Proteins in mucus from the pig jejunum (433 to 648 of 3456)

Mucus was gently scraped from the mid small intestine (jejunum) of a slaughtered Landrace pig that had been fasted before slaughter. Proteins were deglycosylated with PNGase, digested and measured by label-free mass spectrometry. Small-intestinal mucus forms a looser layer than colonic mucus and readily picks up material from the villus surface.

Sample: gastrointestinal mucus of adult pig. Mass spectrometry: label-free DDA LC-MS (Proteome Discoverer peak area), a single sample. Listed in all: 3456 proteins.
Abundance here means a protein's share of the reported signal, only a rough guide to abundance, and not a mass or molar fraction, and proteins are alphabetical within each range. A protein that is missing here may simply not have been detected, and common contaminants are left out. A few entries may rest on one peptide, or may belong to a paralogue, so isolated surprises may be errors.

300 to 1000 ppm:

| gene | protein id | protein |
| --- | --- | --- |
| A0A286ZRV9 | A0A286ZRV9 | Ig-like domain-containing protein |
| A0A286ZYQ7 | A0A286ZYQ7 | Ig-like domain-containing protein |
| ABAT | P80147 | 4-aminobutyrate aminotransferase, mitochondrial |
| ABCG2 | F1RW50 | Broad substrate-specificity ATP-binding cassette transporter ABCG2 |
| AK3 | A0A5G2QPK4 | Adenylate kinase 3 |
| ANXA5 | F2Z5C1 | Annexin |
| ANXA6 | F1S0V3 | Annexin |
| ARF3 | A0A287B5T6 | Uncharacterized protein |
| ATP2A2 | P11607 | Sarcoplasmic/endoplasmic reticulum calcium ATPase 2 |
| C19orf10 | M3UZ63 | Myeloid derived growth factor |
| CDC37 | F6Q4F9 | Cell division cycle 37 |
| CISD1 | A0A5G2QG10 | Uncharacterized protein |
| CMPK1 | Q29561 | UMP-CMP kinase |
| COMT | F1RHN3 | Catechol O-methyltransferase |
| COPG1 | A0A5G2QNM8 | Coatomer protein complex subunit gamma 1 |
| COX5A | F1SJ34 | Cytochrome c oxidase subunit 5A |
| COX6C | A1XQT2 | Cytochrome c oxidase subunit 6C |
| CTNNB1 | A0A287AUH7 | Catenin beta 1 |
| DHDH | Q9TV69 | Trans-1,2-dihydrobenzene-1,2-diol dehydrogenase |
| DSP | F1RW75 | Desmoplakin |
| EHD1 | A0A5G2RHH2 | EH domain containing 1 |
| EHHADH | I3LJ48 | Enoyl-CoA hydratase and 3-hydroxyacyl CoA dehydrogenase |
| EPS8L3 | A0A5G2R468 | EPS8 like 3 |
| ERP29 | F1RJM2 | Endoplasmic reticulum resident protein 29 |
| FASN | I3LC73 | Carrier domain-containing protein |
| FAU | P62863 | Small ribosomal subunit protein eS30 |
| FBP1 | A0A287BJI2 | Fructose-1,6-bisphosphatase 1 |
| FKBP4 | A0A5G2QVN7 | Uncharacterized protein |
| GLRX3 | A0A480M761 | Glutaredoxin 3 |
| HNRNPA0 | A0A5G2QSH2 | Heterogeneous nuclear ribonucleoprotein A0 |
| HNRNPA1 | A0A286ZPE3 | Heterogeneous nuclear ribonucleoprotein A1 |
| HYOU1 | A0A286ZZF0 | Hypoxia up-regulated 1 |
| ILF2 | K7GS49 | Interleukin enhancer-binding factor 2 |
| ILVBL | F1SAN6 | Acetolactate synthase-like protein isoform X2 |
| KPNB1 | F1RWJ5 | Importin subunit beta-1 |
| LOC100152135 | F1RTQ6 | Histone H2B |
| LOC100512544 | A0A5G2RBQ4 | B30.2/SPRY domain-containing protein |
| LOC100518860 | A0A287ACD3 | Multidrug resistance-associated protein 4 |
| LSM2 | A5A8V8 | U6 snRNA-associated Sm-like protein LSm2 |
| MARCKS | A0A287BRL8 | Myristoylated alanine rich protein kinase C substrate |
| MLKL | F1S438 | Mixed lineage kinase domain like pseudokinase |
| MT-ND4 | O79881 | NADH-ubiquinone oxidoreductase chain 4 |
| OTC | F1RXQ9 | Ornithine carbamoyltransferase, mitochondrial |
| PDCD6IP | A0A287A5B4 | BRO1 domain-containing protein |
| PGM1 | F1S814 | Phosphoglucomutase 1 |
| PSMA3 | A0A5G2R2Y1 | Proteasome subunit alpha 3 |
| PSMB1 | A0A287BPP9 | Proteasome subunit beta |
| PSMB4 | A0A287B088 | Proteasome subunit beta |
| PYGM | A0A287B6I2 | Glycogen phosphorylase, muscle associated |
| RAB10 | F2Z5F2 | Uncharacterized protein |
| RAB6A | A0A5G2QQ57 | RAB6A, member RAS oncogene family |
| RAB8B | A0A286ZUS1 | RAB8B, member RAS oncogene family |
| RPL17-C18orf32 | I3LT81 | RPL17-C18orf32 readthrough |
| RPL18A | A0A287APR1 | 60S ribosomal protein L18a |
| SELENBP1 | A0A5G2R8J3 | Selenium binding protein 1 |
| SERF2 | A0A5G2QI89 | Uncharacterized protein |
| ST13 | A0A5G2QYZ3 | ST13 Hsp70 interacting protein |
| TLN1 | A0A287AC34 | Talin 1 |
| TM4SF4 | F1SJP1 | Transmembrane 4 L six family member 4 |
| TPD52 | A0A481BLE6 | Tumor protein D52 isoform 5 |
| UGDH | I3LIM2 | UDP-glucose 6-dehydrogenase |
| UGT2A3 | A0A287A697 | UDP-glucuronosyltransferase |

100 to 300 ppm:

| gene name | protein id | name |
| --- | --- | --- |
| A0A287B5C1 | A0A287B5C1 | Uncharacterized protein |
| A0A5G2REG7 | A0A5G2REG7 | Protein S100 |
| ACSL3 | A0A287A6M3 | Acyl-CoA synthetase long chain family member 3 |
| ACSS1 | A0A287B7Q9 | Acetyl-coenzyme A synthetase 2-like, mitochondrial isoform 1 |
| ACTR1A | A0A287A059 | Actin related protein 1A |
| AHCY | Q710C4 | Adenosylhomocysteinase |
| AK2 | A0A287AH85 | Adenylate kinase 2, mitochondrial |
| AP1B1 | A0A287B5G9 | AP complex subunit beta |
| AP2B1 | A0A480V5W1 | AP-2 complex subunit beta isoform b |
| APOC3 | P27917 | Apolipoprotein C-III |
| ARCN1 | A0A5G2QS67 | Archain 1 |
| ARMC10 | A0A5G2QDX6 | Uncharacterized protein |
| ARPC2 | F1SS01 | Arp2/3 complex 34 kDa subunit |
| ARPC5 | B5APV0 | Actin-related protein 2/3 complex subunit 5 |
| ASC | K7GQI7 | Apoptosis-associated speck-like protein containing a CARD |
| ATP5ME | Q9MYT8 | ATP synthase F(0) complex subunit e, mitochondrial |
| ATP6V1A | A0A287B673 | V-type proton ATPase catalytic subunit A |
| CAMK2G | F6QB46 | Calcium/calmodulin dependent protein kinase II gamma |
| CAPZA1 | A0A5K1UD05 | Uncharacterized protein |
| CCT6A | A0A5G2QHR6 | Uncharacterized protein |
| CCT8 | I3LCA2 | Chaperonin containing TCP1 subunit 8 |
| CDHR5 | A0A5G2R633 | Cadherin related family member 5 |
| CES3 | I3LEI5 | Carboxylic ester hydrolase |
| CHMP4B | F1S4Z2 | Charged multivesicular body protein 4B |
| CKMT2 | F6PU58 | Creatine kinase, mitochondrial 2 |
| COPA | F1RJX8 | Coatomer subunit alpha |
| COPB1 | F1S982 | Coatomer subunit beta |
| COPS8 | A0A5G2R7V4 | COP9 signalosome subunit 8 |
| CORO1B | F1RUX1 | Coronin |
| CRYZ | F6Q2A5 | Quinone oxidoreductase |
| CYP3A29 | P79401 | Cytochrome P450 3A29 |
| DAZAP1 | A0A5G2QQX9 | DAZ associated protein 1 |
| DDX39A | A0A287BN69 | DExD-box helicase 39A |
| DENR | F1REW9 | Density-regulated protein |
| DNPEP | F1SR76 | Aspartyl aminopeptidase |
| DPEP1 | P22412 | Dipeptidase 1 |
| EPS8L2 | A0A286ZVR9 | EPS8 like 2 |
| ERLIN2 | A0A287BPU3 | ER lipid raft associated 2 |
| ESD | Q9GJT2 | S-formylglutathione hydrolase |
| FAAH | F1S3W2 | Fatty-acid amide hydrolase 1 |
| FH | P10173 | Fumarate hydratase, mitochondrial |
| FKBP1A | A0A5G2QMX4 | Uncharacterized protein |
| GALE | I3LL84 | UDP-glucose 4-epimerase |
| GALM | Q9GKX6 | Galactose mutarotase |
| GMFB | I3L5V7 | Glia maturation factor |
| GMFG | F1SEH2 | Glia maturation factor |
| GNA11 | A0A5G2Q9M6 | Guanine nucleotide-binding protein subunit alpha-11 |
| GOT1 | P00503 | Aspartate aminotransferase, cytoplasmic |
| GPD1L | I3LLU0 | Glycerol-3-phosphate dehydrogenase |
| GSDMC | F1RRS0 | Gasdermin C |
| H1F0 | A0A287BQW3 | H1 histone family member 0 |
| HCLS1 | A0A480K0V3 | Hematopoietic cell-specific Lyn substrate 1 |
| HNRNPC | I3LK71 | Heterogeneous nuclear ribonucleoproteins C1/C2 isoform X1 |
| HNRNPD | A0A480M1B4 | Heterogeneous nuclear ribonucleoprotein D |
| HNRNPR | M3V815 | Heterogeneous nuclear ribonucleoprotein R |
| HNRNPUL2 | I3LUR1 | Uncharacterized protein |
| HPX | A0A5G2QGR8 | Hemopexin |
| IDH3A | A0A286ZQY6 | Isocitrate dehydrogenase |
| IDH3B | Q1G1K7 | Isocitrate dehydrogenase |
| IQGAP2 | F1S2H8 | IQ motif containing GTPase activating protein 2 |
| KARS | F1S458 | Lysine--tRNA ligase |
| LIMA1 | A0A287AGB6 | LIM domain and actin-binding protein 1 |
| LOC100155579 | K7GLA3 | Butyrophilin-like protein 1 |
| LOC100521229 | A0A286ZUK3 | Alkaline phosphatase |
| LOC100622780 | A0A5G2R1G6 | Thymopoietin |
| LOC100624650 | A0A287AW71 | Large ribosomal subunit protein uL6 |
| LOC100624891 | I3LTQ3 | UDP-glucuronosyltransferase |
| LOC100739561 | A0A5G2RAF3 | Glycerophosphodiester phosphodiesterase domain containing 1 |
| LOC106510200 | A0A5G2R4D9 | Glutathione S-transferase |
| LOC110255845 | A0A5G2RBJ9 | Uncharacterized protein |
| LOC396684 | A0A5G2QRD3 | Alpha-1-antichymotrypsin 2 |
| LRPPRC | I3LIC2 | Leucine rich pentatricopeptide repeat containing |
| MAP4 | A0A287B5L5 | Microtubule-associated protein |
| MAPK1 | A0A286ZPF5 | Mitogen-activated protein kinase |
| MAPK3 | A0A5G2QKL2 | Mitogen-activated protein kinase 3 |
| MATR3 | A0A286ZY21 | Uncharacterized protein |
| MYBBP1A | A0A287BBE4 | MYB binding protein 1a |
| MYH10 | F1SSA6 | Myosin motor domain-containing protein |
| MYO7B | F1RQH5 | Myosin VIIB |
| NDUFA12 | F1SQP4 | NADH dehydrogenase [ubiquinone] 1 alpha subcomplex subunit 12 |
| NDUFB10 | I3LDC3 | NADH:ubiquinone oxidoreductase subunit B10 |
| NDUFS1 | F1SHD7 | NADH:ubiquinone oxidoreductase core subunit S1 |
| NDUFS3 | A0A286ZNN4 | NADH dehydrogenase ubiquinone iron-sulfur protein 3, mitochondrial |
| NDUFS4 | A0A287AMN2 | NADH:ubiquinone oxidoreductase subunit S4 |
| NDUFV2 | F1SM98 | Uncharacterized protein |
| NME2 | Q2EN76 | Nucleoside diphosphate kinase B |
| NPEPPS | A0A5G2QES1 | Aminopeptidase puromycin sensitive |
| NUDC | A0A287B8R2 | CS domain-containing protein |
| OAS2 | A0A5G2QPJ5 | 2'-5'-oligoadenylate synthetase 2 |
| OGDH | K9IVI1 | 2-oxoglutarate dehydrogenase, mitochondrial |
| OXCT1 | Q29551 | Succinyl-CoA:3-ketoacid coenzyme A transferase 1, mitochondrial |
| PAK1 | A0A5K1VSS6 | P21 (RAC1) activated kinase 1 |
| PAK2 | F1SQW0 | Non-specific serine/threonine protein kinase |
| PCBP2 | A0A5G2QVL8 | Poly(rC) binding protein 2 |
| PCNA | A0A287ABG2 | Proliferating cell nuclear antigen |
| PDHA1 | A0A5G2QMB8 | Pyruvate dehydrogenase E1 component subunit alpha, somatic form, mitochondrial |
| PDHB | A0A5G2R718 | Uncharacterized protein |
| PGD | F1RIF8 | 6-phosphogluconate dehydrogenase, decarboxylating |
| PHPT1 | P59083 | 14 kDa phosphohistidine phosphatase |
| PICALM | A0A286ZVR5 | Phosphatidylinositol binding clathrin assembly protein |
| PKIB | F1SF58 | cAMP-dependent protein kinase inhibitor |
| PLCB3 | F1RQ08 | 1-phosphatidylinositol 4,5-bisphosphate phosphodiesterase |
| PLEC | A0A287B0Y8 | Plectin |
| PPA2 | I3LFE8 | Pyrophosphatase (inorganic) 2 |
| PPIE | F1SV03 | Peptidyl-prolyl cis-trans isomerase E |
| PPP1CA | Q2EHH8 | Serine/threonine-protein phosphatase |
| PSMA2 | I3LAB6 | Proteasome subunit alpha type |
| PSMA7 | A0A287AT18 | Proteasome subunit alpha type |
| PSMB10 | A0A287BRV0 | Proteasome subunit beta |
| PYGL | A0A5G2RC42 | Uncharacterized protein |
| RAB33B | A0A5G2QRP8 | RAB33B, member RAS oncogene family |
| RAB4A | A0A5G2QLE6 | RAB4A, member RAS oncogene family |
| RAB5C | A0A287BN36 | Uncharacterized protein |
| RAB7A | A0A480T5S7 | RAB7A, member RAS oncogene family |
| RAP1A | F2Z5K3 | RAP1A, member of RAS oncogene family |
| RARS | A0A5G2RDY5 | Uncharacterized protein |
| REEP6 | I3LNY0 | Receptor expression-enhancing protein |
| RPL10 | Q29195 | Large ribosomal subunit protein uL16 |
| RPL10A | A0A287BSA8 | Ribosomal protein |
| RPL11 | Q29205 | Large ribosomal subunit protein uL5 |
| RPL13 | I3LSD3 | 60S ribosomal protein L13 |
| RPL19 | F2Z546 | Ribosomal protein L19 |
| RPL26 | I3L7Y1 | Ribosomal protein L26 |
| RPL37A | A0A287AME4 | Uncharacterized protein |
| RPL8 | A0A5K1VDT5 | Uncharacterized protein |
| RPS13 | F6Q5P0 | 40S ribosomal protein S13 |
| RPS16 | Q29201 | Small ribosomal subunit protein uS9 |
| RPS17 | Q6QAP7 | Small ribosomal subunit protein eS17 |
| RPS27L | F2Z5B7 | 40S ribosomal protein S27 |
| RPS7 | I3L5B2 | 40S ribosomal protein S7 |
| SARNP | A0A480SMR3 | SAP domain-containing ribonucleoprotein |
| SDC1 | A0A287B0S3 | Syndecan 1 |
| SDHB | I3LDC1 | Succinate dehydrogenase [ubiquinone] iron-sulfur subunit, mitochondrial |
| SDSL | A0A286ZID0 | Serine dehydratase like |
| SERPINB9 | A0A5G2R6M7 | Uncharacterized protein |
| SLC5A1 | A0A286ZNZ2 | Sodium/glucose cotransporter 1 |
| SLC6A19 | A0A5G2QRJ4 | Solute carrier family 6 member 19 |
| SND1 | A0A5G2QV12 | Staphylococcal nuclease and tudor domain containing 1 |
| SRSF2 | Q06A98 | Serine/arginine-rich splicing factor 2 |
| STT3A | A0A287AFH3 | STT3 oligosaccharyltransferase complex catalytic subunit A |
| SUCLG1 | A0A287B574 | Succinate--CoA ligase |
| SUMO2 | A0A5G2QGH3 | Small ubiquitin-related modifier 2 |
| TAP1 | A0A5G2RAR7 | Transporter 1, ATP binding cassette subfamily B member |
| TAP2 | F1RQ21 | Uncharacterized protein |
| TBRG4 | F1ST63 | FAST kinase domain-containing protein 4 |
| TMED10 | A0A286ZV95 | Transmembrane emp24 domain-containing protein 10 |
| TPM1 | A0A287BRY0 | Tropomyosin alpha-1 chain |
| TST | F1SKL2 | Sulfurtransferase |
| TWF1 | A0A287AWN9 | Twinfilin actin binding protein 1 |
| UBE2L3 | B8Y648 | Ubiquitin-conjugating enzyme E2L 3 |
| VAPA | A0A287BBB5 | VAMP associated protein A |
| VDAC1 | Q9MZ16 | Non-selective voltage-gated ion channel VDAC1 |
| VPS29 | A0A5G2QIE0 | VPS29 retromer complex component |
| YBX1 | I3LFV4 | Y-box binding protein 1 |